# Trypanosoma cruzi TCDM_01572, Heat shock protein

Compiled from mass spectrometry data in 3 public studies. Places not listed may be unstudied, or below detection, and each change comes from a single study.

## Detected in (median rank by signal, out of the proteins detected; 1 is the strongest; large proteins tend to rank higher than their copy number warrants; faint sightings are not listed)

  cultured cells (Trypanosoma cruzi with Rattus norvegicus) | no. 25 of 3100 (1 study)
  cultured cells | no. 48 of 3200 (3 studies, 33 to 290)
  cultured cells | no. 520 of 1900 (1 study)

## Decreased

  metacyclic trypomastigotes vs epimastigotes, in Trypanosoma cruzi Sylvio X10 metacyclic trypomastigotes purified from culture vs Trypanosoma cruzi Sylvio X10 epimastigotes from axenic culture: 1.6-fold (n=4)